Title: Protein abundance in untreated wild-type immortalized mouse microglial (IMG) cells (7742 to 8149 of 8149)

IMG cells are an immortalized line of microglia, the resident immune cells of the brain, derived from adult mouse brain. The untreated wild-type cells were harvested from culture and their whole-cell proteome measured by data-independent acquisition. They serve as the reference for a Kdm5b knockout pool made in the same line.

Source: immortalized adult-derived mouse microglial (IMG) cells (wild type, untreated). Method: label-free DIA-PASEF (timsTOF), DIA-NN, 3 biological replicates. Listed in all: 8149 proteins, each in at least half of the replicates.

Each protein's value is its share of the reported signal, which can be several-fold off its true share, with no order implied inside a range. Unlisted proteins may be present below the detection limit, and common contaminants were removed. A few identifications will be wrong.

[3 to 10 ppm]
2610044O15Rik8 (RIKEN cDNA 2610044O15 gene); Abhd18 (Protein ABHD18); Acvrl1 (Activin receptor type-1-like); Adipor2 (Adiponectin receptor protein 2); Ahdc1 (Transcription factor Gibbin); Ahi1 (Jouberin); Ajuba (LIM domain-containing protein ajuba); Angptl2 (Angiopoietin-related protein 2).
Armc9 (LisH domain-containing protein ARMC9); Avil (Advillin); B4galt3 (Beta-1,4-galactosyltransferase 3); B4galt5 (Beta-1,4-galactosyltransferase 5); Bloc1s5 (Biogenesis of lysosome-related organelles complex 1 subunit 5); Bltp1 (Bridge-like lipid transfer protein family member 1); Camkmt (Calmodulin-lysine N-methyltransferase); Casp4 (Caspase-4).
Casp8ap2 (CASP8-associated protein 2); Cbr3 (Carbonyl reductase [NADPH] 3); Cbx2 (Chromobox protein homolog 2); Ccdc77 (Coiled-coil domain-containing protein 77); Ccdc82 (Coiled-coil domain-containing protein 82); Ccnq (Cyclin-Q); Cd276 (CD276 antigen); Cdc42ep3 (Cdc42 effector protein 3).
Cdc7 (Cell division cycle 7-related protein kinase); Cenpf (Centromere protein F); Cenph (Centromere protein H); Cenpi (Centromere protein I); Cenps (Centromere protein S); Cep164 (Centrosomal protein of 164 kDa); Cep68 (Centrosomal protein of 68 kDa); Cgrrf1 (Cell growth regulator with RING finger domain protein 1).
Cnksr3 (Connector enhancer of kinase suppressor of ras 3); Cnst (Consortin); Coq2 (4-hydroxybenzoate polyprenyltransferase, mitochondrial); Cps1 (Carbamoyl-phosphate synthase [ammonia], mitochondrial); Cptp (Ceramide-1-phosphate transfer protein); Crocc (Rootletin); Csnk1g2 (Casein kinase I isoform gamma-2); Cst7 (Cystatin-F).
Cyp4f13 (Cytochrome P450 CYP4F13); Cyp4f16 (Cytochrome P450 CYP4F16); Dcaf17 (DDB1- and CUL4-associated factor 17); Ddx25 (ATP-dependent RNA helicase DDX25); Dffb (DNA fragmentation factor subunit beta); Dtx3 (Probable E3 ubiquitin-protein ligase DTX3); Elovl7 (Very long chain fatty acid elongase 7); Epb41l1 (Band 4.1-like protein 1).
Ercc6l2 (DNA excision repair protein ERCC-6-like 2); Ercc8 (DNA excision repair protein ERCC-8); Eurl (Protein EURL homolog); Exoc3l2 (Exocyst complex component 3-like 2); Fam53c (Protein FAM53C); Fam8a1 (Family with sequence similarity 8, member A1); Farp2 (FERM, ARHGEF and pleckstrin domain-containing protein 2); Fas (Tumor necrosis factor receptor superfamily member 6).
Fbxo46 (F-box only protein 46); Fchsd2 (F-BAR and double SH3 domains protein 2); Filip1l (Filamin A-interacting protein 1-like); Foxj2 (Forkhead box protein J2); Gmcl1 (Germ cell-less protein-like 1); Gorab (RAB6-interacting golgin); Gsap (Gamma-secretase-activating protein); Gtdc1 (tRNA-queuosine alpha-mannosyltransferase).
Gtf2h5 (General transcription factor IIH subunit 5); Gtf2ird2 (General transcription factor II-I repeat domain-containing protein 2); H1f10 (H1 histone family, member X); Haus1 (HAUS augmin-like complex subunit 1); Helq (Helicase POLQ-like); Hgfac (Hepatocyte growth factor activator serine protease); Hinfp (Histone H4 transcription factor); Hlx (H2.0-like homeobox protein).
Hrob (Homologous recombination OB-fold protein); Ifnar1 (Interferon alpha/beta receptor 1); Ikzf5 (Zinc finger protein Pegasus); Il17ra (Interleukin-17 receptor A); Il6ra (Interleukin-6 receptor subunit alpha); Iqce (IQ domain-containing protein E); Jade1 (Protein Jade-1); Katnal1 (Katanin p60 ATPase-containing subunit A-like 1).
Kics2 (KICSTOR subunit 2); Kif18a (Kinesin-like protein KIF18A); Klf3 (Krueppel-like factor 3); Klf6 (Krueppel-like factor 6); Klhl26 (Kelch-like protein 26); Kmt5b (Histone-lysine N-methyltransferase KMT5B); Krt19 (Keratin, type I cytoskeletal 19); Lilrb4b (Leukocyte immunoglobulin-like receptor subfamily B member 4B).
Limk1 (LIM domain kinase 1); Lmtk2 (Serine/threonine-protein kinase LMTK2); Lrp12 (Low-density lipoprotein receptor-related protein 12); Lrrc42 (Leucine-rich repeat-containing protein 42); Map4k2 (Mitogen-activated protein kinase kinase kinase kinase 2); Mark4 (MAP/microtubule affinity-regulating kinase 4); Mcm8 (DNA helicase MCM8); Mdm1 (Nuclear protein MDM1).
Med31 (Mediator of RNA polymerase II transcription subunit 31); Mex3d (RNA-binding protein MEX3D); Mfsd14b (Hippocampus abundant transcript-like protein 1); Mfsd8 (Major facilitator superfamily domain-containing protein 8); Mis12 (Protein MIS12 homolog); Mllt6 (Myeloid/lymphoid or mixed-lineage leukemia); Mrnip (MRN complex-interacting protein); Msrb1 (Methionine-R-sulfoxide reductase B1).
Mxi1 (Max-interacting protein 1); Myl6b (Myosin light chain 6B); Ndel1 (Nuclear distribution protein nudE-like 1); Nipa1 (Magnesium transporter NIPA1); Nphp1 (Nephrocystin-1); Nr2f6 (Nuclear receptor subfamily 2 group F member 6); Odad2 (Outer dynein arm-docking complex subunit 2); Ogfrl1 (Opioid growth factor receptor-like protein 1).
Oip5 (Protein Mis18-beta); Osgepl1 (tRNA N6-adenosine threonylcarbamoyltransferase, mitochondrial); Pabir1 (P2R1A-PPP2R2A-interacting phosphatase regulator 1); Pals1 (Protein PALS1); Pbx3 (Pre-B-cell leukemia transcription factor 3); Pced1b (PC-esterase domain-containing protein 1B); Pcgf5 (Polycomb group RING finger protein 5); Phc3 (Polyhomeotic-like protein 3).
Phf11 (PHD finger protein 11); Phf12 (PHD finger protein 12); Pogk (Pogo transposable element with KRAB domain); Polg2 (DNA polymerase subunit gamma-2); Polm (DNA-directed DNA/RNA polymerase mu); Ppp1r15b (Protein phosphatase 1 regulatory subunit 15B); Prss46 (Serine protease 46); Psma8 (Proteasome subunit alpha type-8).
Ptp4a3 (Protein tyrosine phosphatase type IVA 3); Ptpn21 (Tyrosine-protein phosphatase non-receptor type 21); Ptpn4 (Tyrosine-protein phosphatase non-receptor type 4); Pttg1 (Securin); Q9D7E4 (UPF0449 protein C19orf25 homolog); Rad54b (DNA repair and recombination protein RAD54B); Rapgef5 (Rap guanine nucleotide exchange factor 5); Rasal3 (RAS protein activator like-3).
Rcor3 (REST corepressor 3); Rdh12 (Retinol dehydrogenase 12); Rffl (E3 ubiquitin-protein ligase rififylin); Rnf113a1 (Ring finger protein 113A1); Rnf19a (E3 ubiquitin-protein ligase RNF19A); Rnf26 (E3 ubiquitin-protein ligase RNF26); Rpgrip1l (Protein fantom); Rragb (Ras-related GTP-binding protein B).
Rubcnl (Protein associated with UVRAG as autophagy enhancer); S1pr1 (Sphingosine 1-phosphate receptor 1); Samd8 (Sphingomyelin synthase-related protein 1); Sass6 (Spindle assembly abnormal protein 6 homolog); Sav1 (Protein salvador homolog 1); Saysd1 (SAYSvFN domain-containing protein 1); Sdhaf2 (Succinate dehydrogenase assembly factor 2, mitochondrial); Senp5 (Sentrin-specific protease 5).
Sh3bp5 (SH3 domain-binding protein 5); Shroom2 (Protein Shroom2); Sipa1l1 (Signal-induced proliferation-associated 1-like protein 1); Slc26a6 (Solute carrier family 26 member 6); Slc45a4 (Solute carrier family 45 member 4); Slc8a1 (Sodium/calcium exchanger 1); Slx4 (Structure-specific endonuclease subunit SLX4); Smurf2 (E3 ubiquitin-protein ligase SMURF2).
Snapc1 (snRNA-activating protein complex subunit 1); Snapc3 (snRNA-activating protein complex subunit 3); Spata6 (Spermatogenesis-associated protein 6); Ssbp4 (Single stranded DNA-binding protein 4); Stx11 (Syntaxin-11); Tbc1d20 (TBC1 domain family member 20); Tbc1d9 (TBC1 domain family member 9); Tbkbp1 (TANK-binding kinase 1-binding protein 1).
Tfpi (Tissue factor pathway inhibitor); Tle5 (TLE family member 5); Tmem248 (Transmembrane protein 248); Tmem39b (Transmembrane protein 39B); Tmem62 (Transmembrane protein 62); Tnfaip1 (BTB/POZ domain-containing adapter for CUL3-mediated RhoA degradation protein 2); Tnfaip3 (Tumor necrosis factor alpha-induced protein 3); Tnk2 (Activated CDC42 kinase 1).
Tns1 (Tensin-1); Tom1l1 (TOM1-like protein 1); Top1mt (DNA topoisomerase I, mitochondrial); Tpgs1 (Tubulin polyglutamylase complex subunit 1); Traf3ip2 (E3 ubiquitin ligase TRAF3IP2); Tram2 (Translocating chain-associated membrane protein 2); Trim37 (E3 ubiquitin-protein ligase TRIM37); Trim8 (E3 ubiquitin-protein ligase TRIM8).
Tsc22d1 (TSC22 domain family protein 1); Ttc21a (Tetratricopeptide repeat protein 21A); Ttc39a (Tetratricopeptide repeat protein 39A); Tulp4 (Tubby-related protein 4); Txndc16 (Thioredoxin domain-containing protein 16); Txnl4b (Thioredoxin-like protein 4B); Ubox5 (RING finger protein 37); Wdsub1 (WD repeat, SAM and U-box domain-containing protein 1).
Wrn (Bifunctional 3'-5' exonuclease/ATP-dependent helicase WRN); Yaf2 (YY1-associated factor 2); Yod1 (Ubiquitin thioesterase OTU1); Zbed3 (Zinc finger BED domain-containing protein 3); Zbtb20 (Zinc finger and BTB domain-containing protein 20); Zfat (Zinc finger protein ZFAT); Zfp1 (Zinc finger protein 1); Zfp729a (Zinc finger protein 729a).
Zfp933 (Zinc finger protein 933); Zfp991 (Zinc finger protein 993); Znf639 (Zinc finger protein 639); Znf692 (Zinc finger protein 692); Zswim6 (Zinc finger SWIM domain-containing protein 6).

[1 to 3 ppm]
Aig1 (Androgen-induced gene 1 protein); Ak9 (Adenylate kinase 9); Amn1 (Protein AMN1 homolog); Ankrd13b (Ankyrin repeat domain-containing protein 13B); Apc (Adenomatous polyposis coli protein); Arf3 (ADP-ribosylation factor 3); Arg1 (Arginase-1); Arl13b (ADP-ribosylation factor-like protein 13B); Arl5b (ADP-ribosylation factor-like protein 5B); Atat1 (Alpha-tubulin N-acetyltransferase 1); Atf1 (Cyclic AMP-dependent transcription factor ATF-1).
Atl1 (Atlastin-1); Atp23 (Mitochondrial inner membrane protease ATP23); Atp5mc1 (ATP synthase F(0) complex subunit C1, mitochondrial); Atxn7l2 (Ataxin 7-like 2); B4galt6 (Beta-1,4-galactosyltransferase 6); Bbs9 (Protein PTHB1); Bcl7a (B-cell CLL/lymphoma 7 protein family member A); Bmpr1a (Bone morphogenetic protein receptor type-1A); Camk2b (Calcium/calmodulin-dependent protein kinase type II subunit beta); Caskin2 (Caskin-2); Ccdc14 (Coiled-coil domain-containing protein 14).
Ccp110 (Centriolar coiled-coil protein of 110 kDa); Cdk2ap1 (Cyclin-dependent kinase 2-associated protein 1); Cdkn2d (Cyclin-dependent kinase 4 inhibitor D); Cenpl (Centromere protein L); Clec6a (C-type lectin domain family 6 member A); Clstn1 (Calsyntenin-1); Col12a1 (Collagen alpha-1(XII) chain); Cped1 (Cadherin-like and PC-esterase domain-containing 1); Cpne8 (Copine-8); Csf2rb (Cytokine receptor common subunit beta); Dcaf15 (DDB1- and CUL4-associated factor 15).
Dclre1b (5' exonuclease Apollo); Dgkg (Diacylglycerol kinase gamma); Disc1 (Disrupted in schizophrenia 1 homolog); Dnah8 (Dynein axonemal heavy chain 8); Dock6 (Dedicator of cytokinesis protein 6); Donson (Protein downstream neighbor of Son); Dpf1 (Zinc finger protein neuro-d4); Dvl1 (Segment polarity protein dishevelled homolog DVL-1); E2f8 (Transcription factor E2F8); Elf4 (ETS-related transcription factor Elf-4); Ercc5 (DNA excision repair protein ERCC-5).
Esco1 (N-acetyltransferase ESCO1); Eya4 (Protein phosphatase EYA4); Fam135a (Protein FAM135A); Fam53b (Protein FAM53B); Fam78a (Protein FAM78A); Fancm (Fanconi anemia group M protein homolog); Fbxo31 (F-box only protein 31); Fbxw5 (F-box/WD repeat-containing protein 5); Fbxw7 (F-box/WD repeat-containing protein 7); Fmnl2 (Formin-like protein 2); Folr1 (Folate receptor alpha).
Foxn3 (Forkhead box protein N3); Galnt3 (Polypeptide N-acetylgalactosaminyltransferase 3); Gbp2 (Guanylate-binding protein 2); Gimap4 (GTPase IMAP family member 4); Gnat2 (Guanine nucleotide-binding protein G(t) subunit alpha-2); Gpatch2l (G patch domain-containing protein 2-like); Habp4 (Intracellular hyaluronan-binding protein 4); Ift20 (Intraflagellar transport protein 20 homolog); Ift43 (Intraflagellar transport protein 43 homolog); Ift81 (Intraflagellar transport protein 81 homolog); Ina (Alpha-internexin).
Ipp (Actin-binding protein IPP); Ism1 (Isthmin-1); Kctd13 (BTB/POZ domain-containing adapter for CUL3-mediated RhoA degradation protein 1); Kctd20 (BTB/POZ domain-containing protein KCTD20); Kiaa0753 (Protein moonraker); Kif18b (Kinesin-like protein KIF18B); Kif3c (Kinesin-like protein KIF3C); Kiz (Centrosomal protein kizuna); Klhl15 (Kelch-like protein 15); Klhl28 (Kelch-like protein 28); L3mbtl4 (Lethal(3)malignant brain tumor-like protein 4).
Ldlrad3 (Low-density lipoprotein receptor class A domain-containing protein 3); Lig4 (DNA ligase 4); Lims2 (LIM and senescent cell antigen-like-containing domain protein 2); Lrp8 (Low-density lipoprotein receptor-related protein 8); Lrrc9 (Leucine-rich repeat-containing protein 9); Lyrm1 (LYR motif-containing protein 1); Map3k6 (Mitogen-activated protein kinase kinase kinase 6); Marchf7 (E3 ubiquitin-protein ligase MARCHF7); Mbd4 (Methyl-CpG-binding domain protein 4); Med11 (Mediator of RNA polymerase II transcription subunit 11); Mgat4a (Alpha-1,3-mannosyl-glycoprotein 4-beta-N-acetylglucosaminyltransferase A).
Msl3 (MSL complex subunit 3); Mterf1b/Mterf1a (Transcription termination factor 1b, mitochondrial); Nav3 (Neuron navigator 3); Ndfip2 (NEDD4 family-interacting protein 2); Nlrc5 (Protein NLRC5); Nudt15 (Nucleotide triphosphate diphosphatase NUDT15); Orc3 (Origin recognition complex subunit 3); Oser1 (Oxidative stress-responsive serine-rich protein 1); Otud3 (OTU domain-containing protein 3); Parp8 (Protein mono-ADP-ribosyltransferase PARP8); Pcgf1 (Polycomb group RING finger protein 1).
Pdzd11 (PDZ domain-containing protein 11); Phf19 (PHD finger protein 19); Phlda3 (Pleckstrin homology-like domain family A member 3); Pidd1 (p53-induced death domain-containing protein 1); Pigl (N-acetylglucosaminyl-phosphatidylinositol de-N-acetylase); Pim1 (Serine/threonine-protein kinase pim-1); Pkmyt1 (Membrane-associated tyrosine- and threonine-specific cdc2-inhibitory kinase); Pkn3 (Serine/threonine-protein kinase N3); Pkp1 (Plakophilin-1); Plcb4 (1-phosphatidylinositol 4,5-bisphosphate phosphodiesterase); Plekhh3 (Pleckstrin homology domain-containing family H member 3).
Pomgnt2 (Protein O-linked-mannose beta-1,4-N-acetylglucosaminyltransferase 2); Ppp1r12b (Protein phosphatase 1 regulatory subunit 12B); Ppp1r13b (Apoptosis-stimulating of p53 protein 1); Ppp1r9a (Protein phosphatase 1, regulatory subunit 9A); Prkca (Protein kinase C alpha type); Prps1l1 (Ribose-phosphate diphosphokinase); Ptpn22 (Tyrosine-protein phosphatase non-receptor type 22); Pwwp2a (PWWP domain-containing protein 2A); Q9D9H8 (Mitochondrial protein C2orf69 homolog); Rabgap1l (Rab GTPase-activating protein 1-like); Rasal2 (RAS protein activator-like 2).
Rbm48 (RNA-binding protein 48); Rccd1 (RCC1 domain-containing protein 1); Rell1 (RELT-like protein 1); Rhoq (Rho-related GTP-binding protein RhoQ); Rmi1 (RecQ-mediated genome instability protein 1); Rnf11 (RING finger protein 11); Rnpepl1 (Aminopeptidase RNPEPL1); Rrm2b (Ribonucleoside-diphosphate reductase subunit M2 B); Sdk1 (Protein sidekick-1); Sema4a (Semaphorin-4A); Serpinb5 (Serpin B5).
Serpinb6b (NK13); Setd5 (Histone-lysine N-methyltransferase SETD5); Sfmbt2 (Scm-like with four MBT domains protein 2); Siglec12 (Sialic acid-binding Ig-like lectin 12); Ska1 (SKA complex subunit 1); Slc16a6 (Monocarboxylate transporter 7); Slc19a2 (Thiamine transporter 1); Slc25a38 (Mitochondrial glycine transporter); Slc41a3 (Solute carrier family 41 member 3); Slc6a17 (Sodium-dependent neutral amino acid transporter SLC6A17); Smarcb1 (SWI/SNF-related matrix-associated actin-dependent regulator of chromatin subfamily B member 1).
Snapc2 (snRNA-activating protein complex subunit 2); Snx21 (Sorting nexin-21); Snx25 (Sorting nexin-25); Srebf1 (Sterol regulatory element-binding protein 1); Ssx2ip (Afadin- and alpha-actinin-binding protein); St7l (Suppressor of tumorigenicity 7 protein-like); Stil (SCL-interrupting locus protein homolog); Stk36 (Serine/threonine-protein kinase 36); Sulf2 (Extracellular sulfatase Sulf-2); Swsap1 (ATPase SWSAP1); Taf13 (Transcription initiation factor TFIID subunit 13).
Tbc1d14 (TBC1 domain family member 14); Tceanc2 (Transcription elongation factor A N-terminal and central domain-containing protein 2); Tcf3 (Transcription factor E2-alpha); Tcf4 (Transcription factor 4); Tenm3 (Teneurin-3); Tgfbr2 (TGF-beta receptor type-2); Tmcc3 (Transmembrane and coiled-coil domain protein 3); Tmem131l (Transmembrane protein 131-like); Tmem40 (Transmembrane protein 40); Tnip2 (TNFAIP3-interacting protein 2); Tnrc18 (Trinucleotide repeat-containing gene 18 protein).
Tob1 (Protein Tob1); Tspan5 (Tetraspanin-5); Tube1 (Tubulin epsilon chain); Ucp2 (Dicarboxylate carrier UCP2); Ufsp1 (Ufm1-specific protease 1); Vwf (von Willebrand factor); Xbp1 (X-box-binding protein 1); Xrcc3 (DNA repair protein XRCC3); Zbtb41 (Zinc finger and BTB domain-containing protein 41); Zbtb44 (Zinc finger and BTB domain-containing protein 44); Zbtb48 (Zinc finger and BTB domain-containing protein 48).
Zc3h12d (Probable ribonuclease ZC3H12D); Zfhx3 (Zinc finger homeobox protein 3); Zfp169 (Zinc finger protein 169); Zfp180 (Zinc finger protein 180); Zfp36 (mRNA decay activator protein ZFP36); Zfp472 (Zinc finger protein 472); Zfp960 (Zinc finger protein 97); Zfp961 (Zinc finger protein 961); Zic4 (Zinc finger protein ZIC 4); Znf48 (Zinc finger protein 48); Znf703 (Zinc finger protein 703).
Zscan12 (Zinc finger and SCAN domain-containing protein 12); Zscan25 (Zinc finger and SCAN domain-containing 25); Zswim1 (Zinc finger SWIM domain-containing protein 1); Zzz3 (ZZ-type zinc finger-containing protein 3).

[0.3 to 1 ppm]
Asb10 (Ankyrin repeat and SOCS box protein 10); Birc3 (Baculoviral IAP repeat-containing protein 3); Farp1 (FERM, ARHGEF and pleckstrin domain-containing protein 1); Hsf1 (Heat shock factor protein 1); L3hypdh (Trans-L-3-hydroxyproline dehydratase); Mapkbp1 (Mitogen-activated protein kinase-binding protein 1); Tasp1 (Threonine aspartase 1); Tbccd1 (TBCC domain-containing protein 1); Tdrd6 (Tudor domain-containing protein 6); Tent4a (Terminal nucleotidyltransferase 4A); Tnrc6c (Trinucleotide repeat-containing gene 6C protein); Zfp189 (Zinc finger protein 189).